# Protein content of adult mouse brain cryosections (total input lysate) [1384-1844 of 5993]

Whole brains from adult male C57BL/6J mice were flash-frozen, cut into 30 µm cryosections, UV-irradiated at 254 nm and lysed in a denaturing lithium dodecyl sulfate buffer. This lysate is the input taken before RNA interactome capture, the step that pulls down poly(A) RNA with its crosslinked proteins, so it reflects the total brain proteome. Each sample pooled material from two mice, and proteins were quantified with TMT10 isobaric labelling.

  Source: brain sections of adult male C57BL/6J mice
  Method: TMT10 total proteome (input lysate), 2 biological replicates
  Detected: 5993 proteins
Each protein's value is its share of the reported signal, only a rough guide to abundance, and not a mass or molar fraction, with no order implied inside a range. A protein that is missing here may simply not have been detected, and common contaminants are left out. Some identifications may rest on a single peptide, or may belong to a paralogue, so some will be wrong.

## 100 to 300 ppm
gene_name	protein
A0A140T8M7	Protein Rpl23a-ps3
Aacs	Acetoacetyl-CoA synthetase
Abcb9	ABC-type oligopeptide transporter ABCB9
Abcc2	ATP-binding cassette sub-family C member 2
Abcf2	ATP-binding cassette sub-family F member 2
Abhd12	Lysophosphatidylserine lipase ABHD12
Abhd16a	Phosphatidylserine lipase ABHD16A
Abi1	Abl interactor 1
Abi2	Abl interactor 2
Ablim2	Actin-binding LIM protein 2
Acad11	Acyl-CoA dehydrogenase family member 11
Acbd3	Acyl-Coenzyme A binding domain containing 3, isoform CRA_b
Acot11	Acyl-CoA thioesterase 11
Acot12	Acyl-CoA thioesterase 12
Acot13	Acyl-coenzyme A thioesterase 13
Acss2	Acetyl-coenzyme A synthetase, cytoplasmic
Actr1b	Beta-centractin
Adam11	A disintegrin and metallopeptidase domain 11, isoform CRA_a
Adgrb1	Adhesion G protein-coupled receptor B1
Adgrl3	Adhesion G protein-coupled receptor L3
Adk	Adenosine kinase
Agap3	Arf-GAP with GTPase, ANK repeat and PH domain-containing protein 3
Ahi1	Jouberin
Aifm3	Apoptosis-inducing factor 3
Ak5	Adenylate kinase isoenzyme 5
Akt3	RAC-gamma serine/threonine-protein kinase
Aldh18a1	Delta-1-pyrroline-5-carboxylate synthase
Aldh1b1	Aldehyde dehydrogenase X, mitochondrial
Aldh3a2	Aldehyde dehydrogenase
Aldoa	Fructose-bisphosphate aldolase A
Alpl	Alkaline phosphatase, tissue-nonspecific isozyme
Ankfy1	Rabankyrin-5
Ankrd17	Ankyrin repeat domain-containing protein 17
Ano10	Anoctamin-10
Anp32b	Acidic leucine-rich nuclear phosphoprotein 32 family member B
Apba1	Amyloid-beta A4 precursor protein-binding family A member 1
Apmap	Adipocyte plasma membrane-associated protein
Aqr	Intron-binding protein aquarius
Arhgap1	Rho GTPase-activating protein 1
Arhgap21	Rho GTPase-activating protein 21
Arhgap44	Rho GTPase-activating protein 44
Arhgef12	Rho guanine nucleotide exchange factor 12
Arhgef9	Rho guanine nucleotide exchange factor 9
Arl8a	ADP-ribosylation factor-like protein 8A
Armc6	Armadillo repeat-containing protein 6
Arrb1	Beta-arrestin-1
Asah1	Acid ceramidase
Asns	Asparagine synthetase [glutamine-hydrolyzing]
Atad1	Outer mitochondrial transmembrane helix translocase
Atcay	Caytaxin
Atg16l1	Autophagy-related protein 16-1
Atp2c1	Calcium-transporting ATPase
Atpif1	ATPase inhibitor, mitochondrial
Atxn10	Ataxin-10
Bckdha	2-oxoisovalerate dehydrogenase subunit alpha, mitochondrial
Brinp1	BMP/retinoic acid-inducible neural-specific protein 1
Brsk1	Serine/threonine-protein kinase BRSK1
Btbd17	BTB/POZ domain-containing protein 17
Btbd8	BTB/POZ domain-containing protein 8
C2cd2l	Phospholipid transfer protein C2CD2L
C5	Complement C5
Ca4	Carbonic anhydrase 4
Cacna2d3	Voltage-dependent calcium channel subunit alpha-2/delta-3
Cacng3	Voltage-dependent calcium channel gamma-3 subunit
Camk4	Calcium/calmodulin-dependent protein kinase type IV
Camkk2	Calcium/calmodulin-dependent protein kinase kinase 2
Camsap1	Calmodulin-regulated spectrin-associated protein 1
Camsap2	Calmodulin-regulated spectrin-associated protein 2
Capn5	Calpain-5
Carm1	Histone-arginine methyltransferase CARM1
Ccdc88a	Girdin
Cd200	OX-2 membrane glycoprotein
Cdc37	Hsp90 co-chaperone Cdc37
Cdk14	Cyclin-dependent kinase 14
Cep76	Centrosomal protein of 76 kDa
Cfdp1	Craniofacial development protein 1
Chchd6	MICOS complex subunit Mic25
Clcn3	H(+)/Cl(-) exchange transporter 3
Cldnd1	Claudin domain-containing protein 1
Clic4	Chloride intracellular channel protein
Clptm1	Putative lipid scramblase CLPTM1
Cmbl	Carboxymethylenebutenolidase homolog
Cmpk1	UMP-CMP kinase
Cmtr1	Cap-specific mRNA (nucleoside-2'-O-)-methyltransferase 1
Cntfr	Ciliary neurotrophic factor receptor subunit alpha
Coro7	Coronin-7
Cox5a	Cytochrome c oxidase subunit 5A, mitochondrial
Cox6a2	Cytochrome c oxidase subunit 6A2, mitochondrial
Cox7a2	Cytochrome c oxidase subunit 7A2, mitochondrial
Cox7c	Cytochrome c oxidase subunit 7C, mitochondrial
Cpm	Carboxypeptidase M
Cpsf6	Cleavage and polyadenylation-specificity factor subunit 6
Cpt1a	Carnitine O-palmitoyltransferase 1, liver isoform
Creld1	Cysteine-rich with EGF-like domain protein 1
Cspg5	Chondroitin sulfate proteoglycan 5
Ctps1	CTP synthase 1
Cyb5b	Cytochrome b5 type B
Cyfip1	Cytoplasmic FMR1-interacting protein 1
Cyp2a12	Cytochrome P450 2A12
Dagla	Diacylglycerol lipase-alpha
Dcps	m7GpppX diphosphatase
Ddx17	DEAD (Asp-Glu-Ala-Asp) box polypeptide 17, isoform CRA_a
Ddx3x	ATP-dependent RNA helicase DDX3X
Denr	Density-regulated protein
Dgke	Diacylglycerol kinase epsilon
Dglucy	Protein 9030617O03Rik
Dhrs7	Dehydrogenase/reductase SDR family member 7
Dhrs7b	Dehydrogenase/reductase SDR family member 7B
Diaph1	Protein diaphanous homolog 1
Dis3	Exosome complex exonuclease RRP44
Dlgap4	Disks large-associated protein 4
Dnah2	Dynein heavy chain 2, axonemal
Dnaja1	DnaJ homolog subfamily A member 1
Dnajb6	DnaJ homolog subfamily B member 6
Dnpep	Aspartyl aminopeptidase
Dpp9	Dipeptidyl peptidase 9
Drg2	Developmentally-regulated GTP-binding protein 2
Dtd1	D-aminoacyl-tRNA deacylase 1
Dynll2	Dynein light chain 2, cytoplasmic
Echdc1	Ethylmalonyl-CoA decarboxylase
Ecpas	Proteasome adapter and scaffold protein ECM29
Eefsec	Selenocysteine-specific elongation factor
Ehd1	EH domain-containing protein 1
Eif2b3	Translation initiation factor eIF2B subunit gamma
Eif3g	Eukaryotic translation initiation factor 3 subunit G
Eif3h	Eukaryotic translation initiation factor 3 subunit H
Eif3i	Eukaryotic translation initiation factor 3 subunit I
Eif3l	Eukaryotic translation initiation factor 3 subunit L
Eif4h	Eukaryotic translation initiation factor 4H
Elfn2	Protein phosphatase 1 regulatory subunit 29
Elp1	Elongator complex protein 1
Eml4	Echinoderm microtubule-associated protein-like 4
Erlin2	Erlin-2
Ermp1	Endoplasmic reticulum metallopeptidase 1
Erp44	Endoplasmic reticulum resident protein 44
Esd	S-formylglutathione hydrolase
Esyt2	Extended synaptotagmin-2
Ethe1	Persulfide dioxygenase ETHE1, mitochondrial
Evi5l	Protein Evi5l
Exoc3	Exocyst complex component 3
Exoc4	Exocyst complex component 4
Exoc6b	Exocyst complex component 6B
Exosc8	CBP-interacting protein 3
Faah	Fatty-acid amide hydrolase 1
Fabp4	Fatty acid-binding protein, adipocyte
Fabp7	Fatty acid-binding protein, brain
Fam131b	Protein FAM131B
Farp1	FERM, ARHGEF and pleckstrin domain-containing protein 1
Fdps	Farnesyl pyrophosphate synthase
Fech	Ferrochelatase, mitochondrial
Fkbp4	Peptidyl-prolyl cis-trans isomerase FKBP4
Fmn2	Formin-2
Fmo1	Flavin-containing monooxygenase 1
Fn3krp	Ketosamine-3-kinase
Fth1	Ferritin heavy chain
G3bp2	Ras GTPase-activating protein-binding protein 2
Gabrg2	Gamma-aminobutyric acid receptor subunit gamma-2
Gbe1	1,4-alpha-glucan-branching enzyme
Gcdh	Glutaryl-CoA dehydrogenase, mitochondrial
Gdap1	Ganglioside-induced differentiation-associated protein 1
Gdap1l1	Ganglioside-induced differentiation-associated protein 1-like 1
Gdpd1	Lysophospholipase D GDPD1
Gfpt1	Glutamine--fructose-6-phosphate aminotransferase [isomerizing] 1
Ggct	Gamma-glutamylcyclotransferase
Gldc	Glycine dehydrogenase (decarboxylating), mitochondrial
Glrx3	Glutaredoxin-3
Gm45208	PRA1 family protein
Gmds	GDP-mannose 4,6 dehydratase
Gmpr	GMP reductase 1
Gnai1	Guanine nucleotide-binding protein G(i) subunit alpha-1
Gnai2	Guanine nucleotide-binding protein G(i) subunit alpha-2
Gnb1	Guanine nucleotide-binding protein G(I)/G(S)/G(T) subunit beta-1
Gnpat	Dihydroxyacetone phosphate acyltransferase
Gpc1	Glypican 1, isoform CRA_c
Gpt	Alanine aminotransferase 1
Gpx4	Phospholipid hydroperoxide glutathione peroxidase, mitochondrial
Gspt1	Eukaryotic peptide chain release factor GTP-binding subunit ERF3A
H1-4	Histone H1.4
H2ax	Histone H2AX
Hacd2	Very-long-chain (3R)-3-hydroxyacyl-CoA dehydratase 2
Hao2	2-Hydroxyacid oxidase 2
Hapln2	Hyaluronan and proteoglycan link protein 2
Hars1	Histidine--tRNA ligase, cytoplasmic
Hcfc1	Host cell factor 1
Hdac6	Protein deacetylase HDAC6
Hdhd2	Haloacid dehalogenase-like hydrolase domain-containing protein 2
Herc4	Probable E3 ubiquitin-protein ligase HERC4
Hip1	Huntingtin-interacting protein 1
Hnmt	Histamine N-methyltransferase
Hnrnpab	Heterogeneous nuclear ribonucleoprotein A/B
Hnrnpf	Heterogeneous nuclear ribonucleoprotein F
Hnrnph3	MCG11326, isoform CRA_b
Hnrnpul1	Heterogeneous nuclear ribonucleoprotein U-like protein 1
Homer1	Homer protein homolog 1
Hp	Haptoglobin
Hpcal4	Hippocalcin-like 4
Hpn	Serine protease hepsin
Hprt1	Hypoxanthine-guanine phosphoribosyltransferase
Hras	GTPase HRas
Hsd17b10	3-hydroxyacyl-CoA dehydrogenase type-2
Hsdl1	Inactive hydroxysteroid dehydrogenase-like protein 1
Hspa1b	Heat shock 70 kDa protein 1B
Htatsf1	17S U2 SnRNP complex component HTATSF1
Ighm	Ig mu chain C region
Iglon5	IgLON family member 5
Ilf2	Interleukin enhancer-binding factor 2
Impdh2	Inosine-5'-monophosphate dehydrogenase 2
Inf2	Inverted formin-2
Iqgap1	Ras GTPase-activating-like protein IQGAP1
Isoc1	Isochorismatase domain-containing protein 1
Itga1	Integrin alpha-1
Itgb1	Integrin beta-1
Itih4	Inter alpha-trypsin inhibitor, heavy chain 4
Itpka	Inositol-trisphosphate 3-kinase A
Itpr2	Inositol 1,4,5-trisphosphate-gated calcium channel ITPR2
Katnb1	Katanin p80 WD40 repeat-containing subunit B1
Kcnc1	Voltage-gated potassium channel KCNC1
Kcnd3	A-type voltage-gated potassium channel KCND3
Kif1b	Kinesin-like protein KIF1B
Kif3a	Kinesin-like protein
Kif3b	Kinesin-like protein
Kng1	Kininogen-1
Lancl2	LanC-like protein 2
Larp1	La-related protein 1
Lbr	Delta(14)-sterol reductase LBR
Lgalsl	Galectin-related protein
Lgi2	LGI2B brain-derived splice form
Lman1	Protein ERGIC-53
Lman2	Vesicular integral-membrane protein VIP36
Lnpep	Leucyl-cystinyl aminopeptidase
Lrrc16a	F-actin-uncapping protein LRRC16A
Lrrc8a	Volume-regulated anion channel subunit LRRC8A
Maip1	m-AAA protease-interacting protein 1, mitochondrial
Map1s	Microtubule-associated protein 1S
Map7	Ensconsin
Mapk3	Mitogen-activated protein kinase
Mapk8ip3	C-Jun-amino-terminal kinase-interacting protein 3
Mark2	Serine/threonine-protein kinase MARK2
Mcam	Cell surface glycoprotein MUC18
Metap1	Methionine aminopeptidase 1
Mlc1	Membrane protein MLC1
Mov10	Putative helicase MOV-10
Mpc1	Mitochondrial pyruvate carrier 1
Mpp1	55 kDa erythrocyte membrane protein
Mprip	Myosin phosphatase Rho-interacting protein
Mras	Ras-related protein M-Ras
Mtarc2	Mitochondrial amidoxime reducing component 2
Mtch1	Mitochondrial carrier homolog 1
Mtch2	Mitochondrial carrier homolog 2
Mtco2	Cytochrome c oxidase subunit 2
Mthfd1l	Monofunctional C1-tetrahydrofolate synthase, mitochondrial
Mtss1	Metastasis suppressor 1, isoform CRA_e
Mybbp1a	MYB binding protein (P160) 1a, isoform CRA_b
Myom1	Myomesin-1
Nagk	N-acetyl-D-glucosamine kinase
Nap1l4	Nucleosome assembly protein 1-like 4
Nceh1	Neutral cholesterol ester hydrolase 1
Ncln	Nicalin
Ncstn	Nicastrin
Ndrg2	Protein NDRG2
Ndrg3	Protein NDRG3
Ndrg4	Protein NDRG4
Ndufa2	NADH dehydrogenase [ubiquinone] 1 alpha subcomplex subunit 2
Ndufa7	NADH dehydrogenase [ubiquinone] 1 alpha subcomplex subunit 7
Ndufb11	NADH dehydrogenase [ubiquinone] 1 beta subcomplex subunit 11, mitochondrial
Nemf	Ribosome quality control complex subunit NEMF
Ngef	Ephexin-1
Nid1	Nidogen-1
Nif3l1	NIF3-like protein 1
Nln	Neurolysin, mitochondrial
Nmd3	60S ribosomal export protein NMD3
Nop56	Nucleolar protein 56
Nova1	RNA-binding protein Nova-1
Nrdc	Nardilysin
Nt5c3a	Cytosolic 5'-nucleotidase 3A
Ntm	Neurotrimin
Nub1	NEDD8 ultimate buster 1
Nudc	Nuclear migration protein nudC
Nudcd1	NudC domain-containing protein 1
Numa1	Nuclear mitotic apparatus protein 1
Numb	Protein numb homolog
Nup155	Nuclear pore complex protein Nup155
Nup210	Nuclear pore membrane glycoprotein 210
Oprl1	Nociceptin receptor
Otub1	Ubiquitin thioesterase OTUB1
Pak3	Serine/threonine-protein kinase PAK 3
Pam	Peptidyl-glycine alpha-amidating monooxygenase
Pcm1	Pericentriolar material 1 protein
Pdk3	Pdk3 protein
Pelo	Protein pelota homolog
Pfn1	Profilin-1
Pgap1	GPI inositol-deacylase
Pgm3	Phosphoacetylglucosamine mutase
Pgp	Glycerol-3-phosphate phosphatase
Phkb	Phosphorylase b kinase regulatory subunit beta
Pi4k2a	Phosphatidylinositol 4-kinase type 2-alpha
Pik3r4	Phosphoinositide 3-kinase regulatory subunit 4
Pip4k2a	Phosphatidylinositol 5-phosphate 4-kinase type-2 alpha
Pitpnb	Phosphatidylinositol transfer protein beta isoform
Pitpnm2	Membrane-associated phosphatidylinositol transfer protein 2
Pkn1	Serine/threonine-protein kinase N1
Plcg1	Phosphoinositide phospholipase C
Plg	Plasminogen
Plin4	Perilipin-4
Plxnb1	Plexin-B1
Pmm1	Phosphomannomutase 1
Pmpca	Mitochondrial-processing peptidase subunit alpha
Pnp	Purine nucleoside phosphorylase
Pnpla8	Calcium-independent phospholipase A2-gamma
Pnpt1	Polyribonucleotide nucleotidyltransferase 1, mitochondrial
Ppat	Amidophosphoribosyltransferase
Ppm1b	Ppm1b protein
Ppm1f	Protein phosphatase 1F
Ppm1g	Protein phosphatase 1G
Ppme1	Protein phosphatase methylesterase 1
Ppp1cb	Serine/threonine-protein phosphatase PP1-beta catalytic subunit
Ppp2r5a	Serine/threonine-protein phosphatase 2A 56 kDa regulatory subunit alpha isoform
Ppp2r5c	Serine/threonine-protein phosphatase 2A 56 kDa regulatory subunit gamma isoform
Prkar1a	cAMP-dependent protein kinase type I-alpha regulatory subunit
Prkar2b	cAMP-dependent protein kinase type II-beta regulatory subunit
Prkcd	Protein kinase C delta type
Prkcsh	Glucosidase 2 subunit beta
Prpf40a	Pre-mRNA-processing factor 40 homolog A
Prph	Peripherin
Prrc1	Protein PRRC1
Psap	Prosaposin
Psmb5	Proteasome subunit beta type-5
Psmb6	Proteasome subunit beta type-6
Psmc3	26S proteasome regulatory subunit 6A
Psmd6	26S proteasome non-ATPase regulatory subunit 6
Ptges3	Prostaglandin E synthase 3
Ptgr2	Prostaglandin reductase 2
Ptpn23	Tyrosine-protein phosphatase non-receptor type 23
Pycr2	Pyrroline-5-carboxylate reductase
Rab12	Ras-related protein Rab-12
Rab23	RAB23, member RAS oncogene family, isoform CRA_a
Rab24	Ras-related protein Rab-24
Rab2b	Ras-related protein Rab-2B
Rab5c	Ras-related protein Rab-5C
Rab8a	Ras-related protein Rab-8A
Rabep1	Rab GTPase-binding effector protein 1
Rabl6	Rab-like protein 6
Ran	GTP-binding nuclear protein Ran
Ranbp1	Ran-specific GTPase-activating protein
Rap1gap2	Rap1 GTPase-activating protein 2
Rasa3	Ras GTPase-activating protein 3
Rasgrf1	RAS protein-specific guanine nucleotide-releasing factor 1
Rbm14	RNA-binding protein 14
Rbm28	RNA-binding protein 28
Rcn2	Reticulocalbin-2
Relch	Protein 2310035C23Rik
Rmdn3	Regulator of microtubule dynamics protein 3
Rpl10a	Ribosomal protein
Rpl13	Large ribosomal subunit protein eL13
Rpl14	Large ribosomal subunit protein eL14
Rpl34	Large ribosomal subunit protein eL34
Rpl37	Large ribosomal subunit protein eL37
Rpl7	Large ribosomal subunit protein uL30
Rps8	Small ribosomal subunit protein eS8
Rps9	40S ribosomal protein S9
S1pr1	Sphingosine 1-phosphate receptor 1
S1pr5	Sphingosine 1-phosphate receptor 5
Sae1	SUMO-activating enzyme subunit 1
Sbds	Ribosome maturation protein SBDS
Scamp3	Secretory carrier-associated membrane protein 3
Scn1a	Sodium channel protein type 1 subunit alpha
Scn1b	Sodium channel regulatory subunit beta-1
Scn2b	Sodium channel beta2 subunit
Scrn3	Secernin-3
Scyl2	SCY1-like protein 2
Sdr39u1	Epimerase family protein SDR39U1
Sec23a	Protein transport protein Sec23A
Sec23ip	SEC23-interacting protein
Sec24c	Protein Sec24c
Seh1l	Nucleoporin SEH1
Sepsecs	O-phosphoseryl-tRNA(Sec) selenium transferase
Serpinb6a	Serpin B6
Serpinb9	Protein Serpinb9
Serpinc1	Antithrombin-III
Set	Protein SET
Setd3	Actin-histidine N-methyltransferase
Sf3a1	Splicing factor 3A subunit 1
Sf3b2	Splicing factor 3B subunit 2
Sgsm1	Small G protein signaling modulator 1
Slc16a1	Monocarboxylate transporter 1
Slc17a6	Solute carrier family 17 (Sodium-dependent inorganic phosphate cotransporter), member 6, isoform CRA_a
Slc25a20	Mitochondrial carnitine/acylcarnitine carrier protein
Slc27a4	Long-chain fatty acid transport protein 4
Slc2a1	Solute carrier family 2, facilitated glucose transporter member 1
Slc2a3	Solute carrier family 2, facilitated glucose transporter member 3
Slc44a2	Choline transporter-like protein 2
Slc6a7	Sodium-dependent proline transporter
Slc6a9	Sodium- and chloride-dependent glycine transporter 1
Slc9a1	Sodium/hydrogen exchanger
Smarca2	Probable global transcription activator SNF2L2
Smarca5	SWI/SNF-related matrix-associated actin-dependent regulator of chromatin subfamily A member 5
Smu1	WD40 repeat-containing protein SMU1
Snph	Syntaphilin
Snx6	Sorting nexin-6
Sort1	Sortilin
Spag9	C-Jun-amino-terminal kinase-interacting protein 4
Spg20	Spartin
Src	Proto-oncogene tyrosine-protein kinase Src
Srgap2	SLIT-ROBO Rho GTPase-activating protein 2
Srm	Spermidine synthase
Srp72	Signal recognition particle subunit SRP72
Srpk2	SRSF protein kinase 2
Srsf7	Serine/arginine-rich splicing factor 7
Stim1	Stromal interaction molecule 1
Stk39	STE20/SPS1-related proline-alanine-rich protein kinase
Stx12	Syntaxin-12
Suox	Sulfite oxidase, mitochondrial
Surf4	Surfeit gene 4, isoform CRA_a
Svop	Synaptic vesicle 2-related protein
Taok1	non-specific serine/threonine protein kinase
Tardbp	TAR DNA-binding protein 43
Tars3	Threonine--tRNA ligase 2, cytoplasmic
Tbc1d17	TBC1 domain family member 17
Tbc1d24	TBC1 domain family member 24
Tbcb	Tubulin-folding cofactor B
Tcerg1	Transcription elongation regulator 1
Tfam	Transcription factor A, mitochondrial
Tm9sf3	Transmembrane 9 superfamily member 3
Tmed2	Transmembrane emp24 domain trafficking protein 2
Tmem163	Transmembrane protein 163
Tnnt2	Troponin T, cardiac muscle
Tnpo3	Transportin-3
Tns1	Protein Tns1
Tra2b	Transformer-2 protein homolog beta
Trnt1	CCA tRNA nucleotidyltransferase 1, mitochondrial
Tsc1	Hamartin
Tspan7	Tetraspanin-7
Tst	Thiosulfate sulfurtransferase
Txn	Thioredoxin
Txnrd1	Thioredoxin reductase 1, cytoplasmic
U2af2	Splicing factor U2AF 65 kDa subunit
Uba3	NEDD8-activating enzyme E1 catalytic subunit
Uba5	Ubiquitin-like modifier-activating enzyme 5
Ube2m	NEDD8-conjugating enzyme Ubc12
Ube2v1	Ubiquitin-conjugating enzyme E2 variant 1
Ube4b	Ubiquitin conjugation factor E4 B
Ubr1	E3 ubiquitin-protein ligase UBR1
Ubr3	E3 ubiquitin-protein ligase UBR3
Ubxn6	UBX domain-containing protein 6
Ufl1	E3 UFM1-protein ligase 1
Umps	Uridine 5'-monophosphate synthase
Usp25	Ubiquitin carboxyl-terminal hydrolase 25
Vamp7	Vesicle-associated membrane protein 7
Vcam1	Vascular cell adhesion protein 1
Vps13d	Protein Vps13d
Vps18	Vacuolar protein sorting-associated protein 18 homolog
Vps33b	Vacuolar protein sorting-associated protein 33B
Vps51	Vacuolar protein sorting-associated protein 51 homolog
Vps53	Vacuolar protein sorting-associated protein 53 homolog
Vwa5a	von Willebrand factor A domain-containing protein 5A
Wapl	Wapal protein
Washc5	WASH complex subunit 5
Wnk1	Serine/threonine-protein kinase WNK1
Wnk2	Serine/threonine-protein kinase WNK2
Zc3h15	Zinc finger CCCH domain-containing protein 15
Zfyve1	Zinc finger FYVE domain-containing protein 1